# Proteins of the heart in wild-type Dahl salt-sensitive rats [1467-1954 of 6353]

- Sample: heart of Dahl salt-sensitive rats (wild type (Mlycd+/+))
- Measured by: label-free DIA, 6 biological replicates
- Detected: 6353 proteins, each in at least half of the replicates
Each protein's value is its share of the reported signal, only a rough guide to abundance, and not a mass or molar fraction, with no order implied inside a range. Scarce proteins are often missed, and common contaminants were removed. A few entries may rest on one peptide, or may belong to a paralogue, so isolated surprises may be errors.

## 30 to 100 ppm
- A0A0G2K1E1 – RT1 class Ia, locus A1
- A0A0G2KAD4 – Protein LBH
- A0A8I5YC45 – Immunoglobulin heavy constant epsilon
- A0A8I5ZWI8 – DnaJ heat shock protein family (Hsp40) member C19
- A0A8I5ZXC8 – Mitochondrial ribosomal protein S16
- A0A8I6AKG0 – CEBPZ opposite strand
- A0A8I6ANC4 – Coronin
- AABR07028748.1 – Glyceraldehyde 3-phosphate dehydrogenase NAD(P) binding domain-containing protein
- Abcf1 – ATP-binding cassette sub-family F member 1
- Acox1 – Peroxisomal acyl-coenzyme A oxidase 1
- Adprhl1 – Inactive ADP-ribosyltransferase ARH2
- Ahnak2 – AHNAK nucleoprotein
- Akr1c9 – 3-alpha-hydroxysteroid dehydrogenase
- Alkbh3 – Alpha-ketoglutarate-dependent dioxygenase alkB homolog 3
- Ap1b1 – AP-1 complex subunit beta-1
- Ap2a1 – AP-2 complex subunit alpha
- Ap2a2 – AP-2 complex subunit alpha-2
- Arcn1 – Coatomer subunit delta
- Arhgef7 – Rho guanine nucleotide exchange factor 7
- Arl6ip5 – PRA1 family protein 3
- Armc1 – Armadillo repeat-containing protein 1
- Arpc1b – Actin-related protein 2/3 complex subunit 1B
- Ash1l – ASH1 like histone lysine methyltransferase
- Asmtl – Acetylserotonin O-methyltransferase-like
- Atad1 – Outer mitochondrial transmembrane helix translocase
- Atp5mpl – ATP synthase subunit ATP5MPL, mitochondrial
- B2RZ57 – Mitochondrial ribosomal protein L18
- B2RZB6 – U6 snRNA-associated Sm-like protein LSm8
- Bche – Carboxylic ester hydrolase
- Bckdhb – 2-oxoisovalerate dehydrogenase subunit beta, mitochondrial
- C1qtnf7 – C1q and TNF related 7
- Capn2 – Calpain-2 catalytic subunit
- Chmp3 – Charged multivesicular body protein 3
- Cisd2 – CDGSH iron-sulfur domain-containing protein 2
- Comt – Catechol O-methyltransferase
- Copb2 – Coatomer subunit beta'
- Cops2 – COP9 signalosome complex subunit 2
- Cops8 – COP9 signalosome complex subunit 8
- Crkl – Crk-like protein
- Ctnna3 – Catenin alpha 3
- Cyp27a1 – Sterol 26-hydroxylase, mitochondrial
- Cyrib – CYFIP related Rac1 interactor B
- Ddx6 – RNA helicase
- Dip2c – Disco-interacting protein 2 homolog C
- Dpp7 – Dipeptidyl peptidase 2
- Dst – Dystonin
- Elob – Elongin-B
- Emc8 – ER membrane protein complex subunit 8
- ENSRNOG00000064041 – Ig-like domain-containing protein
- Eps15l1 – Epidermal growth factor receptor pathway substrate 15-like 1
- Erbin – Erbb2 interacting protein
- Fam185a – Family with sequence similarity 185, member A
- Farsb – Phenylalanine--tRNA ligase beta subunit
- Fbln5 – Fibulin-5
- Fgf13 – Fibroblast growth factor 13
- Fn3krp – protein-ribulosamine 3-kinase
- Ftl1/Ripor2 – Ferritin light chain 1
- Ganab – Alpha glucosidase 2 alpha neutral subunit (Predicted)
- Ggact – Gamma-glutamylaminecyclotransferase
- Gpsm1 – G-protein-signaling modulator 1
- Hagh – Hydroxyacylglutathione hydrolase, mitochondrial
- Hars2 – histidine--tRNA ligase
- Hcfc1 – Host cell factor 1
- Hnrnph3 – Heterogeneous nuclear ribonucleoprotein H3
- Homer1 – Homer protein homolog 1
- Hspb3 – Heat shock protein beta-3
- Iars1 – isoleucine--tRNA ligase
- Ide – Insulin-degrading enzyme
- Igfbp7 – Insulin-like growth factor binding protein 7
- Impa2 – Inositol monophosphatase 2
- Invs – Inversin
- Isg15 – ISG15 ubiquitin-like modifier
- Isoc1 – Isochorismatase domain-containing protein 1
- Isoc2 – Isochorismatase domain-containing protein 2
- Kank3 – KN motif and ankyrin repeat domains 3
- Khdrbs1 – KH domain-containing, RNA-binding, signal transduction-associated protein 1
- Klhl41 – Kelch-like protein 41
- Lctl – Lactase-like
- Lima1 – LIM domain and actin-binding protein 1
- Lmnb2 – Lamin B2
- LOC134480898 – Glyceraldehyde-3-phosphate dehydrogenase
- Lrrc8a – Volume-regulated anion channel subunit LRRC8A
- Map2k2 – Dual specificity mitogen-activated protein kinase kinase 2
- Mapre3 – Microtubule-associated protein RP/EB family member 3
- Mark3 – MAP/microtubule affinity-regulating kinase 3
- Mbnl2 – Muscleblind-like protein 2
- Mcam – Cell surface glycoprotein MUC18
- Mcur1 – Mitochondrial calcium uniporter regulator 1
- Metap2 – Methionine aminopeptidase 2
- Mfge8 – Lactadherin
- Mia3 – MIA SH3 domain ER export factor 3
- Mlf2 – Myeloid leukemia factor 2
- Mpi – Mannose-6-phosphate isomerase
- Mrpl11 – Large ribosomal subunit protein uL11m
- Mrpl35 – 39S ribosomal protein L35, mitochondrial
- Mrpl46 – Large ribosomal subunit protein mL46
- Mrps5 – Mitochondrial ribosomal protein S5
- Mtarc2 – Mitochondrial amidoxime reducing component 2
- Mx1 – Interferon-induced GTP-binding protein Mx1
- Myl9 – Myosin regulatory light polypeptide 9
- Myo18a – Unconventional myosin-XVIIIa
- Napa – Alpha-soluble NSF attachment protein
- Naxe – NAD(P)H-hydrate epimerase
- Ndufaf2 – NADH:ubiquinone oxidoreductase complex assembly factor 2
- Ndufaf7 – Protein arginine methyltransferase NDUFAF7, mitochondrial
- Nif3l1 – NIF3-like protein 1
- Npm1 – Nucleophosmin
- Nrp1 – Neuropilin-1
- Osgep – tRNA N6-adenosine threonylcarbamoyltransferase
- P20762 – Ig gamma-2C chain C region
- Pcm1 – Pericentriolar material 1
- Pdia4 – Protein disulfide-isomerase A4
- Pdxp – Chronophin
- Pepd – Xaa-Pro dipeptidase
- Pithd1 – PITH domain containing 1
- Pitrm1 – Pitrilysin metalloproteinase 1
- Poldip2 – DNA polymerase delta interacting protein 2
- Ppfibp1 – PPFIA binding protein 1
- Ppp1r7 – Protein phosphatase 1 regulatory subunit 7
- Prepl – Prolyl endopeptidase-like
- Prkaa2 – 5'-AMP-activated protein kinase catalytic subunit alpha-2
- Psmd8 – 26S proteasome non-ATPase regulatory subunit 8
- Psmd9 – 26S proteasome non-ATPase regulatory subunit 9
- Pycr3 – Pyrroline-5-carboxylate reductase 3
- Q3B8R7 – Mitochondrial ribosomal protein L47
- Rab28 – Ras-related protein Rab-28
- Rasip1 – Ras interacting protein 1
- Rdh13 – Retinol dehydrogenase 13
- Rpa2 – Replication protein A 32 kDa subunit
- Rpl36a – Large ribosomal subunit protein eL42
- Rpn1 – Dolichyl-diphosphooligosaccharide--protein glycosyltransferase subunit 1
- Rtca – RNA 3'-terminal-phosphate cyclase (ATP)
- Ruvbl1 – RuvB-like 1
- Sap130 – Sin3A associated protein 130
- Sars1 – Serine--tRNA ligase, cytoplasmic
- Scarb2 – Lysosome membrane protein 2
- Scrn3 – Secernin 3
- Sdhaf2 – Succinate dehydrogenase assembly factor 2, mitochondrial
- Sdhd – Succinate dehydrogenase [ubiquinone] cytochrome b small subunit, mitochondrial
- Sec23a – Protein transport protein SEC23
- Serping1 – Plasma protease C1 inhibitor
- Sh3bgrl3 – SH3 domain-binding glutamic acid-rich-like protein 3
- Sntb2 – Syntrophin, beta 2
- Stat3 – Signal transducer and activator of transcription 3
- Supv3l1 – ATP-dependent RNA helicase SUPV3L1, mitochondrial
- Svil – Supervillin
- Tecrl – Steroid 5 alpha-reductase 2-like 2 (Predicted), isoform CRA_b
- Tgfbi – Transforming growth factor, beta induced
- Thop1 – Thimet oligopeptidase
- Tmem38a – Trimeric intracellular cation channel type A
- Tmx4 – Thioredoxin domain containing 13
- Tsc22d4 – TSC22 domain family protein 4
- Txndc12 – Thioredoxin domain-containing protein 12
- Uap1l1 – UDP-N-acetylglucosamine pyrophosphorylase 1 like 1
- Ubap2l – Ubiquitin associated protein 2-like
- Ufc1 – Ubiquitin-fold modifier-conjugating enzyme 1
- Uqcc1 – RCG37273, isoform CRA_a
- Uqcc2 – Ubiquinol-cytochrome-c reductase complex assembly factor 2
- Uso1 – General vesicular transport factor p115
- Usp14 – Ubiquitin carboxyl-terminal hydrolase
- Vars1 – Valine--tRNA ligase
- Vps25 – Vacuolar protein-sorting-associated protein 25
- Vps26a – Vacuolar protein sorting-associated protein 26A

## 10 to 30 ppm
- A0A0G2K0I6 – Cadherin 5
- A0A0G2K1N9 – Selenoprotein O
- A0A8I5YC74 – Uncharacterized protein
- A0A8I5ZVY2 – Mitochondrial ribosomal protein S6
- A0A8I6A1T4 – Eukaryotic translation initiation factor 4, gamma 2
- A0A8I6A8Y6 – Splicing factor 3b, subunit 2
- A0A8I6ACX1 – Similar to CG3740-PA
- A0A8I6AE36 – Peroxisomal biogenesis factor 19
- A0A8I6AEV8 – BolA family member 2, pseudogene 1
- A0A8I6AH21 – Mitochondrial ribosomal protein S28
- A0A8I6GEV9 – ATP binding cassette subfamily E member 1
- A0A8I6GIW0 – Ig-like domain-containing protein
- Abhd14b – Putative protein-lysine deacylase ABHD14B
- Acot11 – Acyl-CoA thioesterase 11
- Acp1 – Low molecular weight phosphotyrosine protein phosphatase
- Actr2 – Actin-related protein 2
- Ada – Adenosine deaminase
- Adhfe1 – Hydroxyacid-oxoacid transhydrogenase, mitochondrial
- Agk – Acylglycerol kinase, mitochondrial
- Akap9 – A-kinase anchoring protein 9
- Aldh16a1 – Aldehyde dehydrogenase family 16 member A1
- Anks1a – Ankyrin repeat and sterile alpha motif domain containing 1A
- Anxa7 – Annexin
- Ap2s1 – AP-2 complex subunit sigma
- Apcs – Serum amyloid P-component
- Apeh – Acylamino-acid-releasing enzyme
- Apom – Apolipoprotein M
- Appl1 – Adaptor protein, phosphotyrosine interacting with PH domain and leucine zipper 1
- Arpp19 – cAMP-regulated phosphoprotein 19
- Asah1 – Acid ceramidase
- Asph – Aspartate-beta-hydroxylase
- Atp6v1g1 – V-type proton ATPase subunit G
- Atxn2 – Ataxin 2
- B4F7C2 – Tubulin beta chain
- Bphl – Biphenyl hydrolase like
- Bzw1 – eIF5-mimic protein 2
- C19h1orf198 – Similar to RIKEN cDNA 2310022B05
- Ca4 – Carbonic anhydrase 4
- Cacna2d1 – Voltage-dependent calcium channel subunit alpha-2/delta-1
- Cad – CAD protein
- Capns1 – Calpain small subunit 1
- Cav3 – Caveolin-3
- Cbx3 – Chromobox 3
- Cd48 – CD48 antigen
- Cd9 – CD9 antigen
- Cdc42ep1 – Cdc42 effector protein 1
- Chd4 – DNA helicase
- Chdh – Choline dehydrogenase, mitochondrial
- Chmp2b – Charged multivesicular body protein 2B
- Ciao2b – Cytosolic iron-sulfur assembly component 2B
- Clpp – ATP-dependent Clp protease proteolytic subunit
- Cnn3 – Calponin-3
- Col4a1 – Collagen type IV alpha 1 chain
- Copb1 – Coatomer subunit beta
- Cops3 – COP9 signalosome complex subunit 3
- Cops5 – COP9 signalosome subunit 5
- Cops6 – COP9 signalosome complex subunit 6
- Cops7a – COP9 signalosome subunit 7A
- Coro1a – Coronin-1A
- Crppa – D-ribitol-5-phosphate cytidylyltransferase
- Cryl1 – Lambda-crystallin homolog
- Cryz – Quinone oxidoreductase
- Csnk1a1 – Casein kinase I isoform alpha
- Cspg4 – Chondroitin sulfate proteoglycan 4
- Ctsa – Carboxypeptidase
- Cul1 – Cullin 1
- Cul2 – Cullin 2
- Cyfip1 – Cytoplasmic FMR1-interacting protein
- Cyth1 – Cytohesin-1
- Dars2 – Aspartate--tRNA ligase, mitochondrial
- Dcxr – L-xylulose reductase
- Ddah2 – Putative hydrolase DDAH2
- Dhx15 – RNA helicase
- Dhx9 – RNA helicase
- Dnaja1 – DnaJ homolog subfamily A member 1
- Dpp3 – Dipeptidyl peptidase 3
- Drg2 – Developmentally regulated GTP binding protein 2
- Echdc3 – Enoyl-CoA hydratase domain-containing protein 3, mitochondrial
- Ecpas – Ecm29 proteasome adaptor and scaffold
- Eea1 – Early endosome antigen 1
- Efcab5 – EF-hand calcium binding domain 5
- Efhd2 – EF-hand domain-containing protein D2
- Eftud2 – 116 kDa U5 small nuclear ribonucleoprotein component
- Ehbp1l1 – EH domain binding protein 1-like 1
- Eif2a – Eukaryotic translation initiation factor 2A
- Eif3d – Eukaryotic translation initiation factor 3 subunit D
- Eif3k – Eukaryotic translation initiation factor 3 subunit K
- Eif4a2 – Eukaryotic initiation factor 4A-II
- Eif5 – Eukaryotic translation initiation factor 5
- Emc7 – ER membrane protein complex subunit 7
- Enah – ENAH, actin regulator
- Entpd2 – Ectonucleoside triphosphate diphosphohydrolase 2
- Epm2a – Laforin
- Epn1 – Epsin-1
- Esam – Endothelial cell-selective adhesion molecule
- Etl4 – Enhancer trap locus 4
- F1M6L8 – Translation machinery-associated protein 7
- Faf1 – FAS-associated factor 1
- Fbl – rRNA 2'-O-methyltransferase fibrillarin
- Fblim1 – Filamin binding LIM protein 1
- Fbxo40 – F-box protein 40
- Fech – Ferrochelatase
- Fhod3 – Formin homology 2 domain containing 3
- Fitm1 – Fat storage-inducing transmembrane protein 1
- Foxo1 – Forkhead box protein O1
- Foxred1 – FAD-dependent oxidoreductase domain containing 1
- Fscn1 – Fascin
- Fsd2 – Fibronectin type III and SPRY domain containing 2
- Fyco1 – FYVE and coiled-coil domain autophagy adaptor 1
- Galm – Galactose mutarotase
- Galt – Galactose-1-phosphate uridylyltransferase
- Gatb – Glutamyl-tRNA(Gln) amidotransferase subunit B, mitochondrial
- Gcn1 – GCN1 activator of EIF2AK4
- Ggct – gamma-glutamylcyclotransferase
- Gimap4 – GTPase IMAP family member 4
- Gls – Glutaminase kidney isoform, mitochondrial
- Gnao1 – Guanine nucleotide-binding protein G(o) subunit alpha
- Gnb2 – Guanine nucleotide-binding protein G(I)/G(S)/G(T) subunit beta-2
- Gpd2 – Glycerol-3-phosphate dehydrogenase, mitochondrial
- Gps1 – COP9 signalosome complex subunit 1
- Gpx7 – Glutathione peroxidase
- Grb14 – Growth factor receptor-bound protein 14
- Gripap1 – GRIP1-associated protein 1
- Gtf2i – General transcription factor II-I
- Hdhd2 – Haloacid dehalogenase-like hydrolase domain-containing protein 2
- Hip1r – Huntingtin interacting protein 1 related
- Hmbs – Porphobilinogen deaminase
- Hmox2 – Heme oxygenase 2
- Hnrnpd – Heterogeneous nuclear ribonucleoprotein D0
- Hnrnph2 – Heterogeneous nuclear ribonucleoprotein H2
- Hscb – HscB mitochondrial iron-sulfur cluster co-chaperone
- Huwe1 – E3 ubiquitin-protein ligase HUWE1
- Hyi – Putative hydroxypyruvate isomerase
- Iah1 – Isoamyl acetate-hydrolyzing esterase 1 homolog
- ifitm3 – Interferon-induced transmembrane protein 3
- Impdh2 – Inosine-5'-monophosphate dehydrogenase 2
- Iqgap2 – IQ motif containing GTPase activating protein 2
- Itga6 – Integrin subunit alpha 6
- Kctd12 – Potassium channel tetramerization domain containing 12
- Kif1b – Kinesin-like protein KIF1B
- Klc1 – Kinesin light chain 1
- Klhl31 – Kelch-like family member 31
- Kpna2 – Importin subunit alpha
- Lactb2 – Endoribonuclease LACTB2
- Lama5 – Laminin subunit alpha 5
- Lamtor1 – Ragulator complex protein LAMTOR1
- Lgmn – Legumain
- Lman2 – Lectin, mannose-binding 2
- Lpl – Lipoprotein lipase
- Lrrc20 – Leucine rich repeat containing 20
- Lrrfip2 – Leucine-rich repeat flightless-interacting protein 2
- Lsmem2 – Leucine-rich single-pass membrane protein 2
- Lyrm1 – LYR motif-containing protein 1
- Map7d1 – MAP7 domain-containing protein 1
- Mapk9 – Mitogen-activated protein kinase 9
- Matr3 – Matrin-3
- Mcat – Malonyl-CoA-acyl carrier protein transacylase
- Mcts1 – Malignant T-cell-amplified sequence 1
- Me1 – NADP-dependent malic enzyme
- Memo1 – Protein MEMO1
- Mfn1 – Mitofusin-1
- Mfn2 – Mitofusin-2
- Mgll – Monoglyceride lipase
- Mif – Macrophage migration inhibitory factor
- Mipep – Mitochondrial intermediate peptidase
- Mmrn2 – Multimerin 2
- Mrpl10 – Large ribosomal subunit protein uL10m
- Mrpl2 – Large ribosomal subunit protein uL2m
- Mrpl22 – Large ribosomal subunit protein uL22m
- Mrpl39 – Mitochondrial ribosomal protein L39
- Mrpl4 – Mitochondrial ribosomal protein L4
- Mrpl42 – Large ribosomal subunit protein mL42
- Mrpl49 – 39S ribosomal protein L49, mitochondrial
- Mrpl55 – Mitochondrial ribosomal protein L55
- Mrps22 – Mitochondrial ribosomal protein S22
- Mrps30 – Mitochondrial ribosomal protein S30
- Mrps31 – Small ribosomal subunit protein mS31
- Mrps7 – Small ribosomal subunit protein uS7m
- Msrb2 – Methionine-R-sulfoxide reductase B2, mitochondrial
- Msrb3 – L-methionine (R)-S-oxide reductase
- Mt-atp8 – ATP synthase F(0) complex subunit 8
- Mtres1 – Mitochondrial transcription rescue factor 1
- Mxra7 – Matrix remodeling associated 7
- Myadm – Myeloid-associated differentiation marker
- Mybphl – Myosin-binding protein H-like
- Mycbp – Myc binding protein
- Naa15 – N(alpha)-acetyltransferase 15, NatA auxiliary subunit
- Nadk2 – NAD kinase 2, mitochondrial
- Naga – Alpha-N-acetylgalactosaminidase
- Nap1l6 – Nucleosome assembly protein 1 like 6
- Nars1 – asparagine--tRNA ligase
- Ncbp2as2 – NCBP2 antisense 2 (head to head)
- Ndufaf1 – Complex I intermediate-associated protein 30, mitochondrial
- Nherf1 – Na(+)/H(+) exchange regulatory cofactor NHE-RF1
- Nhlrc2 – NHL repeat containing 2
- Nme1 – Nucleoside diphosphate kinase A
- Nmnat3 – Nicotinamide-nucleotide adenylyltransferase
- Nmt1 – Glycylpeptide N-tetradecanoyltransferase 1
- Nol3 – Nucleolar protein 3
- Npepl1 – Aminopeptidase-like 1
- Nqo2 – Ribosyldihydronicotinamide dehydrogenase [quinone]
- Nsf – Vesicle-fusing ATPase
- Oplah – 5-oxoprolinase
- Osbp – Oxysterol-binding protein
- P4ha2 – procollagen-proline 4-dioxygenase
- Pank4 – 4'-phosphopantetheine phosphatase
- Pdcd10 – Programmed cell death protein 10
- Pdcd6 – Programmed cell death protein 6
- Pdlim3 – PDZ and LIM domain protein 3
- Pea15 – Astrocytic phosphoprotein PEA-15
- Pfkp – ATP-dependent 6-phosphofructokinase, platelet type
- Pgm2 – phosphoglucomutase (alpha-D-glucose-1,6-bisphosphate-dependent)
- Plin2 – Perilipin
- Plpp3 – Phospholipid phosphatase 3
- Pls3 – Plastin-3
- Popdc2 – Popeye domain containing 2
- Ppil1 – Peptidyl-prolyl cis-trans isomerase
- Ppm1k – Protein phosphatase Mn(2+)-dependent 1K
- Ppp1r13l – Protein phosphatase 1, regulatory subunit 13 like
- Ppp3ca – Protein phosphatase 3 catalytic subunit alpha
- Ppp5c – Serine/threonine-protein phosphatase 5
- Preb – Guanine nucleotide-exchange factor SEC12
- Prkaca – cAMP-dependent protein kinase catalytic subunit alpha
- Prob1 – Proline-rich basic protein 1
- Psap – Prosaposin
- Psmb3 – Proteasome subunit beta type-3
- Psmb7 – Proteasome subunit beta type-7
- Psmd6 – Proteasome 26S subunit, non-ATPase 6
- Psmd7 – Proteasome 26S subunit, non-ATPase 7
- Ptcd3 – Pentatricopeptide repeat domain 3
- Pter – N-acetyltaurine hydrolase
- Pxn – Paxillin
- Pycard – PYD and CARD domain containing
- Q4G067 – Mitochondrial ribosomal protein L44
- Q5XIL4 – Sorbin and SH3 domain containing 3
- Q5XIM0 – Mitochondrial chaperone BCS1
- Rab33b – RAB33B, member RAS oncogene family
- Rab5b – RAB5B, member RAS oncogene family
- Rab6a – Ras-related protein Rab-6A
- Rabggta – Geranylgeranyl transferase type-2 subunit alpha
- Rad23a – UV excision repair protein RAD23
- Rap1b – Ras-related protein Rap-1b
- Rap1gap2 – RAP1 GTPase activating protein 2
- Rapgef2 – Rap guanine nucleotide exchange factor 2
- Rbbp9 – Serine hydrolase RBBP9
- Rbm24 – RNA-binding protein 24
- Rbp4 – Retinol-binding protein 4
- Rexo2 – Oligoribonuclease, mitochondrial
- Rhog – Ras homolog family member G
- Rhot2 – Mitochondrial Rho GTPase 2
- Rnpep – Aminopeptidase B
- Rpl3 – Large ribosomal subunit protein uL3
- Rps23 – Small ribosomal subunit protein uS12
- Rps29 – Small ribosomal subunit protein uS14
- Rps6ka3 – Ribosomal protein S6 kinase
- Rraga – Ras-related GTP-binding protein A
- S100a9 – Protein S100-A9
- Sacm1l – Phosphatidylinositol-3-phosphatase SAC1
- Safb – Scaffold attachment factor B1
- Scrib – Scribble planar cell polarity protein
- Sec22b – Vesicle-trafficking protein SEC22b
- Sec24d – SEC24 homolog D, COPII coat complex component
- Septin8 – Septin-8
- Septin9 – Septin-9
- Serpina6 – Corticosteroid-binding globulin
- Sf3b1 – Splicing factor 3b, subunit 1
- Sh3gl1 – Endophilin-A2
- Sirt2 – NAD-dependent protein deacetylase sirtuin-2
- Sirt5 – NAD-dependent protein deacylase sirtuin-5, mitochondrial
- Skp1 – S-phase kinase-associated protein 1
- Slc25a46 – Mitochondrial outer membrane protein SLC25A46
- Smtn – RCG35999, isoform CRA_b
- Snrnp200 – U5 small nuclear ribonucleoprotein 200 kDa helicase
- Spag9 – Sperm associated antigen 9
- Spart – Spartin
- Spg7 – Mitochondrial inner membrane m-AAA protease component paraplegin
- Spta1 – Spectrin, alpha, erythrocytic 1
- Srrm2 – Serine/arginine repetitive matrix 2
- Srsf2 – Serine/arginine-rich splicing factor 2
- Srsf5 – Serine/arginine-rich splicing factor 5
- Srsf6 – Serine/arginine-rich splicing factor 6
- Ssr1 – Translocon-associated protein subunit alpha
- Steap4 – Metalloreductase STEAP4
- Strn3 – Striatin-3
- Sts – Steryl-sulfatase
- Stx4 – Syntaxin-4
- Stxbp3 – Syntaxin binding protein 3
- Sub1 – Activated RNA polymerase II transcriptional coactivator p15
- Sumo1 – Small ubiquitin-related modifier 1
- Swap70 – Switching B-cell complex subunit SWAP70
- Syne1 – Spectrin repeat containing, nuclear envelope 1
- Syngr1 – Synaptogyrin-1
- Synm – RCG24674, isoform CRA_b
- Tamm41 – Phosphatidate cytidylyltransferase, mitochondrial
- Tardbp – TAR DNA-binding protein 43
- Tbrg4 – FAST kinase domain-containing protein 4
- Tcof1 – Treacle ribosome biogenesis factor 1
- Them7 – Thioesterase superfamily member 7
- Tmem143 – Transmembrane protein 143
- Tmem43 – Transmembrane protein 43
- Tnks1bp1 – Tankyrase 1 binding protein 1
- Tomm34 – Mitochondrial import receptor subunit TOM34
- Tpmt – Thiopurine S-methyltransferase
- Trim25 – Tripartite motif-containing 25
- Trip10 – Cdc42-interacting protein 4
- Tsc22d3 – TSC22 domain family protein 3
- Tsnax – Translin-associated protein X
- Ttc1 – Tetratricopeptide repeat domain 1
- Ttc38 – Tetratricopeptide repeat protein 38
- Tubg1 – Tubulin gamma-1 chain
- Txndc5 – protein disulfide-isomerase
- Txnrd1 – Thioredoxin reductase 1, cytoplasmic
- Uba5 – Ubiquitin-like modifier-activating enzyme 5
- Ubac1 – Ubiquitin-associated domain-containing protein 1
- Ube2i – SUMO-conjugating enzyme UBC9
- Ubl4a – Ubiquitin-like protein 4A
- Uggt1 – UDP-glucose:glycoprotein glucosyltransferase 1
- Vamp2 – Vesicle-associated membrane protein 2
- Vasp – Vasodilator-stimulated phosphoprotein
- Vcan – Versican core protein
- Vps36 – Vacuolar protein-sorting-associated protein 36
- Wars2 – tryptophan--tRNA ligase
- Wipf3 – WAS/WASL-interacting protein family member 3
- Wnk1 – Serine/threonine-protein kinase WNK1
- Zzef1 – Zinc finger ZZ-type and EF-hand domain containing 1